**Glycine max LOC100787131, RuvB-like helicase**

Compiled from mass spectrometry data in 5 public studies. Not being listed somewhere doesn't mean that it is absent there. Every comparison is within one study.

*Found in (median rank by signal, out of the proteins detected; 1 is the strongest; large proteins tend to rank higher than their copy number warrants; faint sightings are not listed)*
  seed — rank 920 of 3500 (1 study)
  radicle — rank 1100 of 3100 (1 study)
  leaf — rank 2200 of 7200 (1 study)
  root — rank 1900 of 5500 (1 study)
  alternative protein food — rank 1700 of 4300 (1 study)